GluClalpha Glutamate-gated chloride channel, Drosophila melanogaster [Q94900]

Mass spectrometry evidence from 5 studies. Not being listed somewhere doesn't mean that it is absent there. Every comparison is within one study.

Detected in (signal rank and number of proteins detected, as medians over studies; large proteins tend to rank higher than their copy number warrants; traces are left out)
- head; #1700 of 5300 (3 studies, 1300 to 1900)

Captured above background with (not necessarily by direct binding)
- immunoprecipitates from synaptosome preparations of adult Drosophila melanogaster heads; anti-BRP immunoprecipitation vs IgG control: 520-fold (n=4)
- streptavidin pull-downs of biotinylated proteins from flies with pan-neuronal expression of TurboID-Rab2; active TurboID-Rab2 Q65L vs inactive TurboID-Rab2 S20N: 3.3-fold (n=4)